Title: Arabidopsis thaliana RH30 (DEAD-box ATP-dependent RNA helicase 30)

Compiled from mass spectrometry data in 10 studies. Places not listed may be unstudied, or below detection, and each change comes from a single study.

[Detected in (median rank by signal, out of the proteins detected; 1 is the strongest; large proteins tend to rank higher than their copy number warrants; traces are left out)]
- mature pollen  #1500 of 3700 (1 study)
- embryo  #1200 of 1900 (1 study)
- root  #3300 of 6100 (2 studies, 2200 to 4400)
- cell suspension culture  #3200 of 4800 (1 study)
- whole plant  #6500 of 10000 (1 study)

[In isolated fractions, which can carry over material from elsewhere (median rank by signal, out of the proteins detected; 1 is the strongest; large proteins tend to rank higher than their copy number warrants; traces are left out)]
- root, plasma membrane  #1400 of 4800 (1 study)

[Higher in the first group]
- 150 mM NaCl for 2 days vs untreated, in Col-0, in seedlings of Arabidopsis thaliana Col-0: 1.9x (n=3)

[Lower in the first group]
- light-grown vs dark-grown, in Arabidopsis thaliana cell suspension cultures: 1.5x (n=4)

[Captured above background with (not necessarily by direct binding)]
- GFP-AGO1 pull-down vs Col-0 (no GFP) control pull-down, both after 1 h at 37°C, in anti-GFP pull-downs from Arabidopsis thaliana seedlings: 6.2x (n=4)
- PININ-TurboID vs TurboID-YFP control, in streptavidin pull-downs from 10-day-old Arabidopsis thaliana seedlings: 3.1x (n=3)